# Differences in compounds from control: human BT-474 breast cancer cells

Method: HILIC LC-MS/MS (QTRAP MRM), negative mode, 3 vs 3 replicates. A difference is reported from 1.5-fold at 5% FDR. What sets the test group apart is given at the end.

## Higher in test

| name | fold change |
| --- | --- |
| Cystine | 15× |
| Lactic acid | 7.2× |
| NADH | 4× |
| Octanoyl-CoA | 3.2× |
| Propionic acid | 2.7× |
| Arginine | 2.5× |
| Citrulline | 2.4× |
| Phenylalanine | 2.3× |
| Stearic acid | 2.2× |
| Riboflavin | 1.8× |
| Lauroyl-CoA | 1.8× |
| Palmitic acid | 1.8× |
| Folic acid | 1.7× |
| Palmitoleic acid | 1.7× |
| Coenzyme A | 1.6× |
| Myristic acid | 1.6× |

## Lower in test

| metabolite | fold change |
| --- | --- |
| Oxaloacetic acid | 28× |
| Succinic acid | 18× |
| 2-Oxoglutaric acid | 11× |
| Succinyl-CoA | 5.7× |
| Fumaric acid | 2.8× |
| Malonyl-CoA | 2.7× |
| Malic acid | 2.2× |
| Propionyl-CoA | 2.2× |
| Palmitoyl-CoA | 1.9× |
| Asparagine | 1.6× |

The comparison: 10 µM Fasnall vs vehicle. BT-474 cells were treated for 24 h with 10 µM Fasnall or DMSO, and their polar metabolites and acyl-CoAs were measured by targeted LC-MS in negative mode. Fasnall was reported as a FASN inhibitor. This study argues it acts instead by inhibiting mitochondrial Complex I, which causes NADH to accumulate and depletes TCA cycle intermediates.

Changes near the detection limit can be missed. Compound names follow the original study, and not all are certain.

Oxaloacetate falls most steeply, followed by succinate and 2-oxoglutarate, while lactate and NADH go up. Malonyl-CoA decreases rather than accumulating, which is the opposite of what direct FASN inhibition would be expected to produce. Cystine shows the largest rise.